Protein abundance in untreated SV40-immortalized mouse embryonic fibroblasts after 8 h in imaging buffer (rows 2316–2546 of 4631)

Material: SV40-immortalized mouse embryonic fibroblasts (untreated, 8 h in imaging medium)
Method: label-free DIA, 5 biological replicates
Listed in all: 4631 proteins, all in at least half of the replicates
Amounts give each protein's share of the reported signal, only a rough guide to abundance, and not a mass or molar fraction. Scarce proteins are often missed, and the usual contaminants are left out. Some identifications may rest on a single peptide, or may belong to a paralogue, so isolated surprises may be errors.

2316. Phosphoacetylglucosamine mutase (Pgm3); 25 ppm
2317. Programmed cell death protein 4 (Pdcd4); 25 ppm
2318. Guanine nucleotide-binding protein G(i) subunit alpha-3 (Gnai3); 25 ppm
2319. Transducin beta-like protein 2 (Tbl2); 25 ppm
2320. NFU1 iron-sulfur cluster scaffold homolog, mitochondrial (Nfu1); 25 ppm
2321. BolA-like protein 2 (Bola2); 25 ppm
2322. Transmembrane emp24 domain-containing protein 4 (Tmed4); 25 ppm
2323. Protein lin-7 homolog C (Lin7c); 25 ppm
2324. Tubulin alpha-1C chain (Tuba1c); 25 ppm
2325. BolA-like protein 1 (Bola1); 25 ppm
2326. Splicing regulatory glutamine/lysine-rich protein 1 (Srek1); 25 ppm
2327. Mitochondrial import inner membrane translocase subunit Tim8 A (Timm8a1); 25 ppm
2328. Phospholipid hydroperoxide glutathione peroxidase GPX4 (Gpx4); 25 ppm
2329. Pyruvate dehydrogenase protein X component, mitochondrial (Pdhx); 25 ppm
2330. Prenylcysteine oxidase 1 (Pcyox1); 25 ppm
2331. Tripeptidyl-peptidase 1 (Tpp1); 24 ppm
2332. Small ubiquitin-related modifier 1 (Sumo1); 24 ppm
2333. Rab GTPase-activating protein 1 (Rabgap1); 24 ppm
2334. Ras-related protein Rab-22A (Rab22a); 24 ppm
2335. WW domain-binding protein 2 (Wbp2); 24 ppm
2336. Latexin (Lxn); 24 ppm
2337. Actin-related protein 10 (Actr10); 24 ppm
2338. Anaphase-promoting complex subunit 5 (Anapc5); 24 ppm
2339. Exosome complex component RRP45 (Exosc9); 24 ppm
2340. Retinoblastoma-binding protein 5 (Rbbp5); 24 ppm
2341. Large ribosomal subunit protein uL30-like 1 (Rpl7l1); 24 ppm
2342. Disabled homolog 2-interacting protein (Dab2ip); 24 ppm
2343. Growth factor receptor-bound protein 10 (Grb10); 24 ppm
2344. Heat shock factor-binding protein 1 (Hsbp1); 24 ppm
2345. Partner of Y14 and mago (Pym1); 24 ppm
2346. Zinc finger CCHC domain-containing protein 8 (Zcchc8); 24 ppm
2347. ATP-binding cassette sub-family B member 10, mitochondrial (Abcb10); 24 ppm
2348. Importin subunit alpha-7 (Kpna6); 24 ppm
2349. Wings apart-like protein homolog (Wapl); 24 ppm
2350. Serine/threonine-protein kinase PRP4 homolog (Prp4k); 24 ppm
2351. Probable U3 small nucleolar RNA-associated protein 11 (Utp11); 24 ppm
2352. Proteasome assembly chaperone 2 (Psmg2); 24 ppm
2353. Na(+)/H(+) exchange regulatory cofactor NHE-RF2 (Nherf2); 24 ppm
2354. Adenosine deaminase (Ada); 24 ppm
2355. Protein kinase C and casein kinase II substrate protein 3 (Pacsin3); 24 ppm
2356. RNA polymerase II subunit A C-terminal domain phosphatase (Ctdp1); 24 ppm
2357. N-alpha-acetyltransferase 20 (Naa20); 24 ppm
2358. Ubiquitin carboxyl-terminal hydrolase 19 (Usp19); 24 ppm
2359. Small ribosomal subunit protein uS2m (Mrps2); 24 ppm
2360. Putative peptidyl-tRNA hydrolase PTRHD1 (Ptrhd1); 24 ppm
2361. Torsin-1A (Tor1a); 24 ppm
2362. Death-inducer obliterator 1 (Dido1); 24 ppm
2363. Pre-mRNA-splicing factor CWC22 homolog (Cwc22); 24 ppm
2364. ATPase family gene 2 protein homolog A (Afg2a); 24 ppm
2365. Non-histone chromosomal protein HMG-14 (Hmgn1); 24 ppm
2366. Deoxyhypusine synthase (Dhps); 24 ppm
2367. Inactive C-alpha-formylglycine-generating enzyme 2 (Sumf2); 24 ppm
2368. Protein Smaug homolog 1 (Samd4a); 24 ppm
2369. SAP30-binding protein (Sap30bp); 24 ppm
2370. DNA-directed RNA polymerases I and III subunit RPAC1 (Polr1c); 24 ppm
2371. Phosphorylated adapter RNA export protein (Phax); 24 ppm
2372. Capping protein, Arp2/3 and myosin-I linker protein 2 (Carmil2); 24 ppm
2373. Arf-GAP domain and FG repeat-containing protein 1 (Agfg1); 24 ppm
2374. Rho-related GTP-binding protein RhoB (Rhob); 23 ppm
2375. Tudor-interacting repair regulator protein (Nudt16l1); 23 ppm
2376. Metastasis-associated protein MTA1 (Mta1); 23 ppm
2377. Mediator of RNA polymerase II transcription subunit 24 (Med24); 23 ppm
2378. 5'-AMP-activated protein kinase subunit gamma-1 (Prkag1); 23 ppm
2379. Ubiquitin-like domain-containing CTD phosphatase 1 (Ublcp1); 23 ppm
2380. Zinc finger C2HC domain-containing protein 1A (Zc2hc1a); 23 ppm
2381. 5'-3' exoribonuclease 1 (Xrn1); 23 ppm
2382. Glutamine amidotransferase-like class 1 domain-containing protein 3, mitochondrial (Gatd3); 23 ppm
2383. Methylcrotonoyl-CoA carboxylase subunit alpha, mitochondrial (Mccc1); 23 ppm
2384. Signal transducing adapter molecule 1 (Stam); 23 ppm
2385. Prostaglandin reductase 1 (Ptgr1); 23 ppm
2386. GDP-fucose protein O-fucosyltransferase 1 (Pofut1); 23 ppm
2387. Translocator protein (Tspo); 23 ppm
2388. Something about silencing protein 10 (Utp3); 23 ppm
2389. Paired mesoderm homeobox protein 1 (Prrx1); 23 ppm
2390. E3 ubiquitin-protein ligase ARIH1 (Arih1); 23 ppm
2391. Protein MON2 homolog (Mon2); 23 ppm
2392. Protein unc-119 homolog B (Unc119b); 23 ppm
2393. mRNA-decapping enzyme 1A (Dcp1a); 23 ppm
2394. COMM domain-containing protein 2 (Commd2); 23 ppm
2395. WD repeat-containing protein 48 (Wdr48); 23 ppm
2396. Methylosome subunit pICln (Clns1a); 23 ppm
2397. Protein LZIC (Lzic); 23 ppm
2398. Polyadenylate-binding protein-interacting protein 1 (Paip1); 23 ppm
2399. Metaxin-2 (Mtx2); 23 ppm
2400. THUMP domain-containing protein 1 (Thumpd1); 23 ppm
2401. Protein FRG1 (Frg1); 23 ppm
2402. Glycerol kinase (Gk); 23 ppm
2403. Exosome complex component RRP40 (Exosc3); 23 ppm
2404. Hsp70-binding protein 1 (Hspbp1); 23 ppm
2405. Formin-binding protein 4 (Fnbp4); 23 ppm
2406. Pre-mRNA-splicing factor RBM22 (Rbm22); 23 ppm
2407. ADP-ribosylation factor-like protein 2 (Arl2); 23 ppm
2408. Probable E3 ubiquitin-protein ligase HERC4 (Herc4); 23 ppm
2409. NADH dehydrogenase [ubiquinone] 1 beta subcomplex subunit 8, mitochondrial (Ndufb8); 23 ppm
2410. Tetratricopeptide repeat protein 1 (Ttc1); 23 ppm
2411. WD repeat domain phosphoinositide-interacting protein 3 (Wdr45b); 23 ppm
2412. Dolichyl-phosphate beta-glucosyltransferase (Alg5); 23 ppm
2413. Cytochrome b-c1 complex subunit 9 (Uqcr10); 23 ppm
2414. Stromal cell-derived factor 2-like protein 1 (Sdf2l1); 23 ppm
2415. Transmembrane protease serine 11B-like protein (Tmprss11b); 23 ppm
2416. Aflatoxin B1 aldehyde reductase member 2 (Akr7a2); 23 ppm
2417. Palmitoyl-protein thioesterase 1 (Ppt1); 22 ppm
2418. Pre-rRNA-processing protein TSR2 homolog (Tsr2); 22 ppm
2419. Translation machinery-associated protein 7 (Tma7); 22 ppm
2420. Tubulin beta-3 chain (Tubb3); 22 ppm
2421. Mothers against decapentaplegic homolog 1 (Smad1); 22 ppm
2422. Glutathione S-transferase Mu 5 (Gstm5); 22 ppm
2423. MMS19 nucleotide excision repair protein homolog (Mms19); 22 ppm
2424. DCN1-like protein 1 (Dcun1d1); 22 ppm
2425. U6 snRNA-associated Sm-like protein LSm7 (Lsm7); 22 ppm
2426. 26S proteasome non-ATPase regulatory subunit 10 (Psmd10); 22 ppm
2427. Periaxin (Prx); 22 ppm
2428. Small ribosomal subunit protein mS25 (Mrps25); 22 ppm
2429. Leucine-rich repeat flightless-interacting protein 2 (Lrrfip2); 22 ppm
2430. Alpha-N-acetylgalactosaminidase (Naga); 22 ppm
2431. Nuclear cap-binding protein subunit 2 (Ncbp2); 22 ppm
2432. Density-regulated protein (Denr); 22 ppm
2433. SR-related and CTD-associated factor 8 (Scaf8); 22 ppm
2434. UAP56-interacting factor (Fyttd1); 22 ppm
2435. Ragulator complex protein LAMTOR5 (Lamtor5); 22 ppm
2436. Syntenin-1 (Sdcbp); 22 ppm
2437. E3 ubiquitin-protein ligase RNF213 (Rnf213); 22 ppm
2438. Aurora kinase B (Aurkb); 22 ppm
2439. Synapse-associated protein 1 (Syap1); 22 ppm
2440. Succinate--CoA ligase [GDP-forming] subunit beta, mitochondrial (Suclg2); 22 ppm
2441. Ribonuclease H2 subunit C (Rnaseh2c); 22 ppm
2442. ATP synthase F(0) complex subunit j, mitochondrial (Atp5mj); 22 ppm
2443. Glycogen [starch] synthase, muscle (Gys1); 22 ppm
2444. DNA-directed RNA polymerase I subunit RPA49 (Polr1e); 22 ppm
2445. Alanyl-tRNA editing protein Aarsd1 (Aarsd1); 22 ppm
2446. Protein CutA (Cuta); 22 ppm
2447. Lysine-specific histone demethylase 1A (Kdm1a); 22 ppm
2448. Nucleolar GTP-binding protein 2 (Gnl2); 22 ppm
2449. Large ribosomal subunit protein uL13m (Mrpl13); 22 ppm
2450. Ribonuclease H2 subunit A (Rnaseh2a); 22 ppm
2451. Bromodomain-containing protein 3 (Brd3); 22 ppm
2452. Endoplasmic reticulum-Golgi intermediate compartment protein 3 (Ergic3); 22 ppm
2453. Zinc finger Ran-binding domain-containing protein 2 (Zranb2); 22 ppm
2454. Regulation of nuclear pre-mRNA domain-containing protein 2 (Rprd2); 22 ppm
2455. Transcription and mRNA export factor ENY2 (Eny2); 22 ppm
2456. ATP-dependent translocase ABCB1 (Abcb1b); 22 ppm
2457. Tetratricopeptide repeat protein 23 (Ttc23); 22 ppm
2458. Spartin (Spart); 22 ppm
2459. Protein LSM14 homolog A (Lsm14a); 22 ppm
2460. Procollagen C-endopeptidase enhancer 1 (Pcolce); 22 ppm
2461. Small ribosomal subunit protein uS5m (Mrps5); 22 ppm
2462. Matrix metalloproteinase-14 (Mmp14); 22 ppm
2463. Prostaglandin E synthase 2 (Ptges2); 22 ppm
2464. Mitofusin-1 (Mfn1); 22 ppm
2465. Carboxypeptidase E (Cpe); 22 ppm
2466. Proteasome activator complex subunit 4 (Psme4); 21 ppm
2467. Nischarin (Nisch); 21 ppm
2468. Protein timeless homolog (Timeless); 21 ppm
2469. Casein kinase I isoform delta (Csnk1d); 21 ppm
2470. Protein S100-A13 (S100a13); 21 ppm
2471. LIM and senescent cell antigen-like-containing domain protein 1 (Lims1); 21 ppm
2472. Heat shock protein beta-8 (Hspb8); 21 ppm
2473. U3 small nucleolar ribonucleoprotein protein IMP3 (Imp3); 21 ppm
2474. L-lactate dehydrogenase B chain (Ldhb); 21 ppm
2475. Trafficking protein particle complex subunit 3 (Trappc3); 21 ppm
2476. Nuclease EXOG, mitochondrial (Exog); 21 ppm
2477. Glutaredoxin-1 (Glrx); 21 ppm
2478. Septin-8 (Septin8); 21 ppm
2479. Keratocan (Kera); 21 ppm
2480. Transcriptional repressor p66 alpha (Gatad2a); 21 ppm
2481. Transcriptional regulator QRICH1 (Qrich1); 21 ppm
2482. Vacuolar protein sorting-associated protein VTA1 homolog (Vta1); 21 ppm
2483. Large ribosomal subunit protein uL23m (Mrpl23); 21 ppm
2484. Nuclear factor 1 X-type (Nfix); 21 ppm
2485. SRSF protein kinase 2 (Srpk2); 21 ppm
2486. Transmembrane protein 126A (Tmem126a); 21 ppm
2487. Glucosamine 6-phosphate N-acetyltransferase (Gnpnat1); 21 ppm
2488. Leucine zipper transcription factor-like protein 1 (Lztfl1); 21 ppm
2489. TSC22 domain family protein 1 (Tsc22d1); 21 ppm
2490. Four and a half LIM domains protein 1 (Fhl1); 21 ppm
2491. Vesicle transport protein GOT1B (Golt1b); 21 ppm
2492. 3-mercaptopyruvate sulfurtransferase (Mpst); 21 ppm
2493. RNA N(6)-adenosine-methyltransferase METTL16 (Mettl16); 21 ppm
2494. Succinate dehydrogenase cytochrome b560 subunit, mitochondrial (Sdhc); 21 ppm
2495. Sperm-associated antigen 7 (Spag7); 21 ppm
2496. TRIO and F-actin-binding protein (Triobp); 21 ppm
2497. Phosphomannomutase 1 (Pmm1); 21 ppm
2498. Small ribosomal subunit protein uS10m (Mrps10); 21 ppm
2499. Non-histone chromosomal protein HMG-17 (Hmgn2); 21 ppm
2500. Ethanolamine-phosphate cytidylyltransferase (Pcyt2); 21 ppm
2501. Late secretory pathway protein AVL9 homolog (Avl9); 21 ppm
2502. Polycomb protein EED (Eed); 21 ppm
2503. Propionyl-CoA carboxylase alpha chain, mitochondrial (Pcca); 21 ppm
2504. ATP-dependent (S)-NAD(P)H-hydrate dehydratase (Naxd); 21 ppm
2505. Mitochondrial antiviral-signaling protein (Mavs); 21 ppm
2506. Neuroguidin (Ngdn); 21 ppm
2507. Mothers against decapentaplegic homolog 2 (Smad2); 21 ppm
2508. Spermine synthase (Sms); 21 ppm
2509. Polynucleotide 5'-hydroxyl-kinase NOL9 (Nol9); 21 ppm
2510. Ubiquitin-conjugating enzyme E2 E1 (Ube2e1/Ube2e3/Ube2e2); 20 ppm
2511. Uncharacterized protein C1orf198 homolog (Q8C3W1); 20 ppm
2512. Vesicle-associated membrane protein 8 (Vamp8); 20 ppm
2513. Beta-hexosaminidase subunit alpha (Hexa); 20 ppm
2514. Ras-related protein Rab-33B (Rab33b); 20 ppm
2515. Ubiquitin-conjugating enzyme E2 variant 2 (Ube2v2); 20 ppm
2516. Mannose-6-phosphate isomerase (Mpi); 20 ppm
2517. Phosphoglycerate kinase 2 (Pgk2); 20 ppm
2518. Ribonuclease H2 subunit B (Rnaseh2b); 20 ppm
2519. Tumor susceptibility gene 101 protein (Tsg101); 20 ppm
2520. RNA 3'-terminal phosphate cyclase-like protein (Rcl1); 20 ppm
2521. Glucosamine-6-phosphate deaminase 1 (Gnpda1); 20 ppm
2522. SPARC (Sparc); 20 ppm
2523. Serine protease HTRA2, mitochondrial (Htra2); 20 ppm
2524. tRNA (guanine(26)-N(2))-dimethyltransferase (Trmt1); 20 ppm
2525. Ras-related protein Rab-5B (Rab5b); 20 ppm
2526. Spliceosome-associated protein CWC15 homolog (Cwc15); 20 ppm
2527. BPTF-associated chromatin complex component 1 (Bacc1); 20 ppm
2528. Condensin-2 complex subunit D3 (Ncapd3); 20 ppm
2529. Protein FAM107B (Fam107b); 20 ppm
2530. Cysteine-rich hydrophobic domain-containing protein 2 (Chic2); 20 ppm
2531. Sigma non-opioid intracellular receptor 1 (Sigmar1); 20 ppm
2532. Runt-related transcription factor 2 (Runx2); 20 ppm
2533. Phosphatase and actin regulator 4 (Phactr4); 20 ppm
2534. Uveal autoantigen with coiled-coil domains and ankyrin repeats (Uaca); 20 ppm
2535. NADH dehydrogenase [ubiquinone] 1 alpha subcomplex subunit 5 (Ndufa5); 20 ppm
2536. U3 small nucleolar RNA-associated protein NOL7 (Nol7); 20 ppm
2537. Ubiquitin domain-containing protein UBFD1 (Ubfd1); 20 ppm
2538. Rac GTPase-activating protein 1 (Racgap1); 20 ppm
2539. Guanine nucleotide-exchange factor SEC12 (Preb); 20 ppm
2540. Secretory carrier-associated membrane protein 1 (Scamp1); 20 ppm
2541. Peripheral plasma membrane protein CASK (Cask); 20 ppm
2542. Putative protein-lysine deacylase ABHD14B (Abhd14b); 20 ppm
2543. E3 ubiquitin/ISG15 ligase TRIM25 (Trim25); 20 ppm
2544. VPS35 endosomal protein-sorting factor-like (Vps35l); 20 ppm
2545. General transcription factor IIE subunit 1 (Gtf2e1); 20 ppm
2546. N-acetyltaurine hydrolase (Pter); 20 ppm